# 5-Hydroxyisophthalic acid

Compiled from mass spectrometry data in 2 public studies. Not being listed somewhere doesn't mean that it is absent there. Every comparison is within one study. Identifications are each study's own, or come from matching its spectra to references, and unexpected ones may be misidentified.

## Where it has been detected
intestinal lumen (Homo sapiens)	1 study
stool (Homo sapiens)	1 study
hippocampus (Mus musculus)	1 study
hypothalamus (Mus musculus)	1 study
medulla (Mus musculus)	1 study
midbrain (Mus musculus)	1 study
olfactory bulb (Mus musculus)	1 study
pons (Mus musculus)	1 study
thalamus (Mus musculus)	1 study
basal ganglia (Mus musculus)	1 study